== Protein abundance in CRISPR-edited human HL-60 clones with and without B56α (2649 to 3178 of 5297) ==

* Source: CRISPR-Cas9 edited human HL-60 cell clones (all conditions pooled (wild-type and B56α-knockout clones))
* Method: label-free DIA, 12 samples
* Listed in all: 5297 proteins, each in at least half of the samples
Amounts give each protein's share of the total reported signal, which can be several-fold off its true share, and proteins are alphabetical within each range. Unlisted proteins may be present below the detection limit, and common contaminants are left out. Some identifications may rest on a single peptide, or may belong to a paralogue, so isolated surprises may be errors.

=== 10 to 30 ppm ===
* AAGAB
* AARS1
* ABCC4
* ABL1
* ACBD6
* ACSF3
* ACSM3
* ACSS2
* ACTL6A
* ACTR1B
* ACTR5
* ADD1
* ADPGK
* AFG2A
* AGO1
* AGO4
* AHCYL1
* ALG11
* AMPD2
* ANAPC16
* ANKLE2
* ANKRD13B
* ANKRD27
* ANP32E
* ANXA4
* AP1S1
* APOL2
* ARFIP1
* ARID1B
* ARID3B
* ARK2N
* ARL6IP1
* ARL8A
* ASCC2
* ASF1A
* ATG4B
* ATP23
* ATP5MF
* ATP5PD
* ATP6V1F
* ATRX
* BACC1
* BCAT2
* BCL10
* BCL7C
* BECN1
* BEND3
* BLVRA
* BNIP1
* BOP1
* BRD7
* BRMS1
* BUD23
* BUD31
* C11orf68
* C1orf122
* C1orf50
* C2CD5
* CA8
* CACTIN
* CANT1
* CARMIL2
* CASP7
* CBLL1
* CBR3
* CBS
* CBX8
* CC2D1B
* CCAR2
* CCNK
* CCNL2
* CCNT1
* CD48
* CDCA5
* CDIPT
* CDK12
* CDK5
* CENPS
* CEP162
* CEP76
* CEP85
* CHAC2
* CHCHD6
* CHD1
* CHMP6
* CIAO2A
* CIB1
* CLIC4
* CLINT1
* CLP1
* CMC2
* CNOT11
* CNOT7
* COG3
* COG8
* COMMD1
* COMMD10
* COQ3
* CORO6
* COX7A2L
* CR1
* CREB1
* CRYBG1
* CRYZL1
* CTCF
* CTSA
* CTSZ
* CYB5A
* CYB5R1
* DBN1
* DBT
* DCP2
* DDI2
* DDX28
* DDX3X
* DEGS1
* DERPC
* DFFA
* DHX34
* DIAPH1
* DICER1
* DIS3L2
* DLGAP4
* DMAC2L
* DNAJA3
* DNAJC2
* DPM3
* DYNLT1
* DYRK1A
* EARS2
* EEF2K
* EEFSEC
* EIF2B3
* EIF2D
* EIF3L
* EIF4E2
* EIF4G2
* ELMOD2
* ELOA
* ELP4
* ELP6
* EMC1
* EMC4
* EML3
* ENDOG
* ERAL1
* ERCC2
* ERCC5
* ERGIC2
* ERI3
* ETFB
* EXOSC3
* EXTL2
* FAM76B
* FANCI
* FBXL20
* FBXO22
* FBXO30
* FBXO45
* FIS1
* FN3KRP
* FNBP4
* FSAF1
* GALNT2
* GATB
* GCAT
* GCLM
* GCSH
* GEMIN7
* GFM1
* GINS1
* GINS2
* GLTP
* GMIP
* GNB1L
* GNPDA1
* GOLT1B
* GON7
* GOSR1
* GPAA1
* GPN1
* GPN3
* GSE1
* GSPT2
* GTF2A1
* GTPBP3
* GUF1
* GYG1
* H1-10
* HAUS4
* HDAC3
* HDGFL2
* HEATR5B
* HECTD3
* HERC2
* HLA-H
* HMGCL
* HNRNPH3
* HOOK3
* HPCAL1
* HSDL1
* IFI35
* IKBIP
* IL18
* INO80
* INO80E
* INTS13
* INTS4
* IRF2BP2
* ITGB6
* ITPA
* IVD
* IVNS1ABP
* JUNB
* KAT8
* KDSR
* KHDC4
* KIF4A
* KLF16
* KMT2A
* KNOP1
* KPNA1
* LAGE3
* LDAH
* LENG1
* LPCAT4
* LRIF1
* LRRC57
* LRRC8C
* LRSAM1
* LSM1
* LYN
* LYPLAL1
* MADD
* MAN1A2
* MAN1B1
* MAN2A1
* MAN2C1
* MAP3K7
* MARCOL
* MBLAC2
* MBOAT7
* MBP
* MCU
* MECR
* MED1
* MED22
* MED30
* MED4
* METTL14
* METTL26
* MICAL1
* MIEN1
* MIOS
* MIS18BP1
* MITD1
* MKI67
* MLF2
* MMACHC
* MND1
* MOB3A
* MORF4L1
* MPLKIP
* MPP1
* MRGBP
* MRGPRG
* MRPL21
* MRPL32
* MRPS12
* MRPS14
* MRPS21
* MSH3
* MSI2
* MT-ND3
* MT-ND4
* MTCH1
* MTMR1
* MYADM
* MYO5B
* MZT1
* NAA20
* NADSYN1
* NAPG
* NARS2
* NCK1
* NDUFA3
* NDUFB8
* NELFB
* NEU1
* NFU1
* NFYB
* NFYC
* NHLRC2
* NIP7
* NIPSNAP2
* NISCH
* NIT1
* NME7
* NOPCHAP1
* NPEPPS
* NR2C2AP
* NSMCE2
* NSUN2
* NSUN4
* NTMT1
* NUDCD1
* NUDT1
* NUDT15
* NUFIP1
* NUP188
* OGA
* OPA3
* ORC6
* PAAF1
* PAF1
* PAICS
* PAIP1
* PARVG
* PBK
* PCBD1
* PCLAF
* PCYOX1
* PCYOX1L
* PCYT1A
* PCYT2
* PDE6D
* PDHB
* PDRG1
* PDXK
* PES1
* PEX16
* PEX19
* PEX5
* PGGT1B
* PHACTR4
* PHF10
* PHKB
* PIK3AP1
* PIK3R1
* PIP4K2A
* PIP4K2C
* PLBD2
* PLD3
* PLSCR1
* PMS1
* PNISR
* POGK
* POLR1E
* POLR3D
* POLR3K
* POP7
* PPAN
* PPFIA1
* PPIF
* PPOX
* PPP2R2D
* PPP3CB
* PPP4R3B
* PPP6R3
* PRCC
* PRMT6
* PSMD12
* PSMD5
* PSME4
* PTCD1
* PTPRA
* PTRHD1
* PURA
* PURB
* PXMP2
* PYCR3
* Q6ZSR9 (Uncharacterized protein FLJ45252)
* QARS1
* QRSL1
* RAB18
* RAB27A
* RAB33A
* RABEP1
* RABEPK
* RAD18
* RAD50
* RALBP1
* RAMAC
* RANBP9
* RARS2
* RBIS
* RBM22
* RBM28
* REPIN1
* RET
* RFC2
* RFX1
* RILPL2
* RINT1
* RIOK3
* RMC1
* RMDN1
* RMDN3
* RMND5A
* RNF213
* RNF220
* ROMO1
* RP9
* RPF2
* RPL31
* RPS27L
* RPTOR
* RRP36
* RSF1
* RTCA
* RWDD4
* SAMSN1
* SAP30
* SASS6
* SCAF1
* SCLY
* SDHA
* SELENOH
* SENP1
* SENP3
* SERPINB11
* SFXN3
* SGPL1
* SH3KBP1
* SKA1
* SKA3
* SKP2
* SLAIN2
* SLC16A1
* SLC25A11
* SLC25A12
* SLC27A4
* SLC38A2
* SLC5A6
* SMARCAL1
* SMC2
* SMG7
* SMN1
* SNX2
* SPDL1
* SPIN1
* SPTBN2
* SQSTM1
* STIM1
* STK11IP
* STK38
* STK39
* STRN3
* TAF4
* TALDO1
* TARBP2
* TAX1BP1
* TBC1D10B
* TBC1D9B
* TCF25
* TCTN3
* TDP1
* TENT5A
* TERF2
* TFAP4
* TFG
* THAP11
* THEM4
* THEM6
* THG1L
* TIMM22
* TIMP1
* TM9SF1
* TMED1
* TMEM106B
* TMEM161A
* TMF1
* TMUB1
* TNFAIP8
* TOLLIP
* TOR3A
* TPRKB
* TRA2A
* TRAPPC11
* TRIM22
* TRIM26
* TSC22D4
* TSEN34
* TSTD1
* TTC39C
* TUBB2A/TUBB2B
* TXNDC5
* TXNDC9
* TXNIP
* UBAC1
* UBE2G1
* UFSP2
* UNG
* USP14
* USP22
* USP31
* USP4
* UVRAG
* UXT
* VCPIP1
* VIRMA
* VPS33B
* VPS39
* VPS45
* VPS52
* VRK3
* WARS2
* WASH3P/WASH2P
* WASHC4
* WDFY4
* WDR17
* WDR4
* WDR7
* WDR74
* WDR89
* WRNIP1
* XIAP
* XIRP2
* XPNPEP3
* YES1
* YIPF4
* ZC3H13
* ZC3H7A
* ZCCHC17
* ZCCHC8
* ZNF281
* ZNF330
* ZNF384
* ZNF428
* ZNF830